## Homo sapiens AKR1A1, Aldo-keto reductase family 1 member A1 (entries 1 to 252 of 1263)

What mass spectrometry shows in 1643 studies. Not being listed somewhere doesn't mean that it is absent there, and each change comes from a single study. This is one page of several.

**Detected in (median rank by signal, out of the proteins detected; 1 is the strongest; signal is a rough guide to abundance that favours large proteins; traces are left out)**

• anterior lens capsule — rank 53 of 5500 (1 study)
• kidney tubulointerstitium — rank 79 of 6800 (1 study)
• medulloblastoma tumor — rank 120 of 8300 (1 study)
• primary hepatocytes — rank 100 of 4900 (3 studies, 93 to 180)
• K029A cells — rank 120 of 6600 (1 study)
• kidney tubules — rank 120 of 5000 (1 study)
• intestinal organoid monolayers (Homo sapiens with microbial community) — rank 140 of 6300 (1 study)
• COR-L24 cells — rank 160 of 8500 (1 study)
• kidney — rank 94 of 2700 (10 studies, middle half 71 to 130)
• nasal epithelium ALI culture — rank 130 of 4300 (1 study)
• nasal epithelium ALI culture (Homo sapiens with Severe acute respiratory syndrome coronavirus 2) — rank 130 of 4300 (1 study)
• upper respiratory tract swabs (Homo sapiens with Severe acute respiratory syndrome coronavirus 2) — rank 70 of 1200 (1 study)
• type 2 skeletal muscle fibers — rank 91 of 1900 (1 study)
• jejunal enterocytes — rank 160 of 6200 (1 study)
• UMRC-2 cells — rank 100 of 2400 (1 study)
• tubulointerstitium — rank 77 of 1300 (1 study)
• jejunal mucosa — rank 180 of 6400 (1 study)
• NCI-H660 cells — rank 220 of 9500 (1 study)
• microglia — rank 190 of 7200 (1 study)
• hepatocytes — rank 130 of 3500 (7 studies, 92 to 310)
• skin mast cells — rank 120 of 2900 (1 study)
• adipose tissue mast cells — rank 120 of 3000 (1 study)
• 2-cell embryo — rank 180 of 6100 (1 study)
• circulating osteoprogenitor cells — rank 120 of 2900 (1 study)
• HepaRG cells — rank 110 of 2200 (3 studies, 93 to 180)
• ocular surface — rank 96 of 1600 (1 study)
• A549-ACE2 cells (Homo sapiens with Severe acute respiratory syndrome-related coronavirus) — rank 180 of 5700 (1 study)
• liver — rank 170 of 4700 (21 studies, middle half 120 to 210)
• vestibular schwannoma — rank 57 of 530 (1 study)
• type 1 skeletal muscle fibers — rank 110 of 1900 (1 study)
• germinal vesicle oocytes — rank 200 of 6000 (1 study)
• tear fluid and conjunctival cells — rank 84 of 1100 (1 study)
• mobilized peripheral blood CD34+ cells — rank 240 of 8300 (1 study)
• medulloblastoma — rank 230 of 7700 (2 studies, 110 to 350)
• peripheral nerve — rank 57 of 450 (1 study)
• cytotrophoblast progenitor cells — rank 150 of 2900 (1 study)
• cartilage chondrocytes — rank 160 of 3100 (1 study)
• hepatocyte spheroids — rank 160 of 3200 (3 studies, 160 to 280)
• A549 cells (Homo sapiens with Influenza B virus) — rank 210 of 5300 (1 study)
• kidney cortex — rank 160 of 3100 (3 studies, 50 to 270)
• choroid plexus organoids — rank 230 of 6300 (1 study)
• KG-1a cells — rank 230 of 6000 (1 study)
• renal proximal tubular epithelial cells (Homo sapiens with BK polyomavirus) — rank 260 of 7500 (1 study)
• epithelial cells — rank 160 of 2900 (1 study)
• iPSC-derived microglia — rank 210 of 4800 (4 studies, 130 to 220)
• renal proximal tubular epithelial cells — rank 270 of 7500 (1 study)
• LP-1 cells — rank 280 of 8100 (1 study)
• pancreatic islets — rank 210 of 4700 (3 studies, 180 to 230)
• tear fluid — rank 140 of 2100 (8 studies, middle half 99 to 160)
• lentoid bodies — rank 300 of 8700 (1 study)
• trigeminal ganglion — rank 150 of 2300 (1 study)
• mammary xenograft tumor (Homo sapiens with Mus musculus) — rank 290 of 8100 (1 study)
• endometrium — rank 200 of 4000 (1 study)
• synovial fibroblasts — rank 250 of 6000 (1 study)
• bile — rank 150 of 2000 (2 studies, 120 to 180)
• A549 cells (Homo sapiens with Influenza A virus) — rank 280 of 7100 (4 studies, 220 to 2500)
• KURAMOCHI cells — rank 240 of 5100 (1 study)
• SW1463 cells — rank 310 of 8600 (1 study)
• LNCaP AI cells — rank 280 of 6700 (1 study)
• HCA2 fibroblasts — rank 150 of 2000 (1 study)
• terminal ileum — rank 140 of 1500 (1 study)
• macrophages — rank 210 of 3600 (2 studies)
• liver endothelial cells — rank 320 of 8400 (1 study)
• ME-1 cells — rank 270 of 5800 (1 study)
• pancreas — rank 180 of 2600 (7 studies, 140 to 340)
• adrenal medulla — rank 180 of 2400 (1 study)
• cardiac endothelial cells — rank 330 of 8400 (1 study)
• blood outgrowth endothelial cells — rank 340 of 8300 (1 study)
• monocyte-derived macrophages — rank 220 of 3400 (11 studies, middle half 180 to 370)
• SNU-423 cells — rank 300 of 6600 (1 study)
• VL-17A cells — rank 290 of 6100 (1 study)
• iPSC-derived macrophages — rank 250 of 4500 (4 studies, 140 to 260)
• IMR-32 cells — rank 220 of 3200 (1 study)
• ovarian tumor — rank 330 of 7300 (3 studies, 220 to 500)
• OECM-1 cells — rank 320 of 6700 (1 study)
• exocrine pancreas parenchyma — rank 190 of 2500 (1 study)
• CD34+ hematopoietic stem/progenitor cells — rank 320 of 7000 (1 study)
• blastocyst — rank 300 of 5800 (1 study)
• ileum — rank 230 of 3500 (1 study)
• glomeruli — rank 160 of 1600 (3 studies, 120 to 340)
• pancreatic tumor — rank 280 of 5100 (4 studies, 260 to 320)
• thyroid gland — rank 250 of 4000 (3 studies, 220 to 280)
• colon mucosa — rank 240 of 3700 (4 studies, 210 to 390)
• honeycomb cyst airway — rank 240 of 3500 (1 study)
• nasal secretions — rank 150 of 1400 (1 study)
• seminal plasma — rank 110 of 780 (1 study)
• stem cell-derived cardiomyocyte aggregates — rank 260 of 4000 (1 study)
• diffuse intrinsic pontine glioma cells — rank 210 of 2600 (1 study)
• dermal interstitial fluid — rank 150 of 1300 (1 study)
• SEM cells — rank 370 of 8100 (1 study)
• LGG275 astrocytoma cells — rank 300 of 5300 (1 study)
• lung endothelial cells — rank 380 of 8500 (1 study)
• organotypic epidermis — rank 340 of 6700 (1 study)
• MDA-MB-415 cells — rank 260 of 4000 (1 study)
• peripheral blood leukocytes — rank 260 of 4100 (1 study)
• C3A cells — rank 240 of 3400 (1 study)
• pheochromocytoma cells — rank 250 of 3600 (1 study)
• RS4;11 cells — rank 320 of 5800 (1 study)
• iPSC-derived midbrain dopaminergic neurons — rank 350 of 6800 (2 studies, 290 to 400)
• ileal surface epithelium — rank 140 of 1100 (1 study)
• kidney endothelial cells — rank 390 of 8500 (1 study)
• kidney tubular epithelial cells — rank 410 of 9200 (1 study)
• exocrine pancreas — rank 330 of 5800 (2 studies, 160 to 500)
• SK-BR-3 cells — rank 320 of 5600 (3 studies, 270 to 650)
• iPSC-derived cardiomyocyte differentiation culture — rank 290 of 4400 (1 study)
• bone marrow plasma cells — rank 310 of 4900 (2 studies, 210 to 410)
• lymph node — rank 200 of 2000 (1 study)
• skin-derived mast cells — rank 280 of 4100 (1 study)
• brain endothelial cells — rank 410 of 8500 (1 study)
• skin organoid epidermis — rank 370 of 7100 (1 study)
• tumor — rank 350 of 6200 (1 study)
• leukemic stem/progenitor cells — rank 400 of 7800 (1 study)
• iPSC-derived midbrain progenitor cells — rank 370 of 6700 (1 study)
• liver spheroids — rank 280 of 3700 (2 studies, 260 to 300)
• ovarian carcinoma — rank 300 of 4400 (1 study)
• carotid artery — rank 210 of 2200 (1 study)
• liver metastasis — rank 380 of 7000 (1 study)
• NCI-H838 cells — rank 260 of 3100 (1 study)
• LNCaP cells — rank 330 of 5000 (8 studies, middle half 250 to 390)
• chronic lymphocytic leukemia cells — rank 290 of 3800 (3 studies, 130 to 690)
• air-liquid interface bronchial epithelial cultures (Homo sapiens with Rhinovirus C) — rank 200 of 1900 (1 study)
• Flp-In 293 cells — rank 410 of 7700 (1 study)
• iPSC-derived neuronal cells — rank 410 of 7600 (1 study)
• tumor interstitial fluid — rank 170 of 1400 (2 studies, 100 to 250)
• SK-MEL-147 cells — rank 420 of 8000 (1 study)
• LS180 cells — rank 500 of 11000 (1 study)
• KM12SM cells — rank 390 of 6700 (1 study)
• prostate tumor orthograft (Homo sapiens with Mus musculus) — rank 260 of 3000 (1 study)
• small airway — rank 250 of 2600 (1 study)
• double-positive cells — rank 380 of 5800 (1 study)
• prostate — rank 250 of 2500 (5 studies, 160 to 430)
• pancreatic neuroendocrine neoplasm — rank 420 of 7000 (1 study)
• HCC1937 cells — rank 330 of 4100 (1 study)
• jejunum — rank 66 of 160 (1 study)
• RCC4 cells — rank 410 of 6300 (1 study)
• pancreatic β-like cell spheroids — rank 250 of 2400 (1 study)
• cortical organoids — rank 360 of 4800 (5 studies, 290 to 670)
• lung adenocarcinoma cells — rank 390 of 5600 (3 studies, 300 to 840)
• HepAD38 cells — rank 340 of 4400 (1 study)
• PeTa cells — rank 320 of 3700 (1 study)
• iris — rank 270 of 2800 (1 study)
• H4 cells — rank 370 of 5100 (1 study)
• KG-1 cells — rank 400 of 6000 (1 study)
• JJN-3 cells — rank 480 of 8400 (1 study)
• colon — rank 340 of 4300 (9 studies, middle half 230 to 560)
• RPMI-8226 cells — rank 370 of 4900 (3 studies, 370 to 500)
• monocyte-derived mature dendritic cells (Homo sapiens with Human alphaherpesvirus 1) — rank 330 of 3900 (1 study)
• cartilage — rank 130 of 620 (1 study)
• A549 cells (Homo sapiens with Severe acute respiratory syndrome coronavirus 2) — rank 340 of 4100 (4 studies, 150 to 700)
• RD cells (Homo sapiens with Enterovirus A71) — rank 270 of 2600 (1 study)
• intestinal epithelial cell monolayers — rank 400 of 5500 (1 study)
• articular chondrocytes — rank 340 of 4000 (2 studies, 170 to 510)
• pancreatic duct-like organoids — rank 390 of 5200 (2 studies, 310 to 460)
• vertebra bone marrow — rank 400 of 5400 (1 study)
• HFFF-TERT fibroblasts (Homo sapiens with human cytomegalovirus) — rank 410 of 5800 (1 study)
• U-87 MG cells — rank 390 of 5200 (4 studies, 250 to 1700)
• lung tumor — rank 380 of 4700 (5 studies, 320 to 680)
• SK-MEL-28 cells — rank 460 of 7000 (2 studies, 270 to 640)
• brain organoids (Homo sapiens with Oropouche virus) — rank 400 of 5200 (1 study)
• lens — rank 160 of 880 (2 studies, 150 to 180)
• KM12C cells — rank 460 of 6800 (1 study)
• prostate cancer organoids — rank 470 of 7100 (1 study)
• neurons — rank 420 of 5800 (1 study)
• small intestine epithelium — rank 160 of 890 (1 study)
• monocyte-derived mature dendritic cells — rank 350 of 3900 (1 study)
• skin tumor — rank 330 of 3500 (2 studies, 230 to 430)
• urinary bladder — rank 220 of 1600 (1 study)
• intrahepatic cholangiocarcinoma cell lines — rank 290 of 2700 (1 study)
• NCI-H1975 cells — rank 420 of 5500 (2 studies, 300 to 540)
• TEX cells — rank 460 of 6800 (1 study)
• coronary artery smooth muscle cells — rank 340 of 3600 (2 studies, 310 to 370)
• monocyte-derived mature dendritic cells (Homo sapiens with Human alphaherpesvirus 2) — rank 350 of 3900 (1 study)
• cultured adipocytes — rank 440 of 6000 (1 study)
• SaOS-2 cells — rank 420 of 5400 (2 studies, 310 to 530)
• ABC-1 cells — rank 330 of 3300 (1 study)
• prostate tumor xenograft — rank 220 of 1500 (1 study)
• menstrual blood-derived mesenchymal stem cells — rank 210 of 1300 (1 study)
• infrarenal aorta — rank 280 of 2300 (1 study)
• lung — rank 340 of 3400 (9 studies, middle half 300 to 660)
• pleura — rank 430 of 5500 (1 study)
• skull bone marrow — rank 380 of 4300 (1 study)
• mature monocyte-derived dendritic cells (Homo sapiens with human herpesvirus 1) — rank 360 of 3800 (1 study)
• colorectal adenoma — rank 420 of 5200 (2 studies, 230 to 620)
• TT cells — rank 530 of 8100 (1 study)
• mature monocyte-derived dendritic cells — rank 360 of 3800 (1 study)
• skeletal muscle myotubes — rank 350 of 3400 (2 studies, 320 to 370)
• BEAS-2B cells — rank 430 of 5100 (2 studies, 230 to 620)
• left atrium — rank 430 of 5300 (1 study)
• OPM-2 cells — rank 540 of 8100 (1 study)
• colorectal tumor — rank 380 of 4000 (5 studies, 250 to 460)
• DU145 cells — rank 470 of 6200 (2 studies, 220 to 720)
• osteoblasts — rank 500 of 7100 (1 study)
• pancreatic tumor stroma — rank 260 of 1900 (1 study)
• MM.1S cells — rank 450 of 5600 (8 studies, middle half 350 to 560)
• Ewing sarcoma xenograft tumors (Homo sapiens with Mus musculus) — rank 450 of 5600 (1 study)
• epithelium overlying fibroblastic foci — rank 300 of 2500 (1 study)
• pericytes — rank 490 of 6500 (1 study)
• nasal mucosa — rank 300 of 2400 (2 studies, 260 to 340)
• SW1990 cells — rank 520 of 7000 (1 study)
• semen — rank 220 of 1300 (2 studies, 150 to 290)
• breast tumor — rank 350 of 3200 (9 studies, middle half 220 to 520)
• hepatic progenitor cells — rank 360 of 3400 (1 study)
• HEK293T cells (Homo sapiens with Severe acute respiratory syndrome coronavirus 2) — rank 450 of 5200 (1 study)
• distal colon — rank 250 of 1600 (1 study)
• synovial membrane — rank 520 of 7000 (1 study)
• MRC-5 cells (Homo sapiens with Simian adenovirus Y25 with Severe acute respiratory syndrome coronavirus 2) — rank 490 of 5900 (1 study)
• hepatocyte-like cells — rank 360 of 3300 (1 study)
• Mast97 cells — rank 590 of 8700 (1 study)
• cerebral organoids — rank 470 of 5400 (9 studies, middle half 220 to 550)
• epidermis — rank 310 of 2300 (3 studies, 270 to 600)
• amygdala — rank 270 of 1700 (1 study)
• proximal colon — rank 250 of 1600 (1 study)
• BT-474 cells — rank 490 of 5800 (4 studies, 190 to 1200)
• jejunal enteroids — rank 530 of 6700 (1 study)
• MKL-1 cells (Homo sapiens with Merkel cell polyomavirus) — rank 400 of 3900 (1 study)
• UPMM2 cells — rank 350 of 3000 (1 study)
• iPSC-derived astrocytes (Homo sapiens with JC polyomavirus) — rank 570 of 7600 (1 study)
• dental pulp stem cells — rank 430 of 4400 (1 study)
• telencephalic organoids — rank 500 of 5900 (1 study)
• enteroids — rank 520 of 6300 (1 study)
• articular cartilage — rank 410 of 3800 (2 studies, 160 to 660)
• PEER cells — rank 380 of 3400 (1 study)
• frontal lobe — rank 360 of 3000 (1 study)
• fibroblasts (Homo sapiens with Murine respirovirus) — rank 570 of 7300 (1 study)
• BE(2)-C cells — rank 490 of 5400 (2 studies, 480 to 500)
• kidney perfusate — rank 120 of 310 (1 study)
• retinal pigment epithelium — rank 560 of 7100 (1 study)
• HUVEC-CS cells — rank 510 of 5900 (1 study)
• iPSC-derived neurons — rank 550 of 6800 (6 studies, 140 to 1100)
• aortic endothelial cells — rank 520 of 6100 (2 studies, 380 to 670)
• right atrium — rank 490 of 5200 (2 studies, 380 to 590)
• LOUCY cells — rank 400 of 3600 (1 study)
• Ewing sarcoma cells — rank 570 of 7300 (1 study)
• bone marrow leukemic blasts — rank 310 of 2200 (1 study)
• bronchoalveolar lavage fluid — rank 290 of 1800 (5 studies, 150 to 600)
• Hep3B2.1-7 cells — rank 550 of 6600 (1 study)
• UPMM3 cells — rank 380 of 3200 (1 study)
• paraganglioma — rank 400 of 3500 (1 study)
• gastric tumor tissue — rank 260 of 1500 (1 study)
• patient-derived tumoroids — rank 560 of 6600 (1 study)
• MUTZ-3 cells — rank 440 of 4200 (1 study)
• ARPE-19 cells — rank 560 of 6600 (2 studies, 200 to 920)
• KCNR cells — rank 650 of 8700 (1 study)
• pericytes (Homo sapiens with Human immunodeficiency virus 1 with Severe acute respiratory syndrome coronavirus 2) — rank 560 of 6500 (1 study)
• meningioma — rank 230 of 1100 (3 studies, 210 to 240)
• ALL-SIL cells — rank 400 of 3300 (1 study)
• LM3 cells — rank 500 of 5300 (1 study)
• HFFF-TERT fibroblasts — rank 580 of 6900 (2 studies, 330 to 820)
• induced neurons — rank 530 of 5900 (5 studies, 66 to 720)
• mature monocyte-derived dendritic cells (Homo sapiens with human herpesvirus 2) — rank 430 of 3800 (1 study)
• glioblastoma tumor — rank 390 of 3100 (1 study)
• adrenal gland — rank 560 of 6300 (3 studies, 290 to 1000)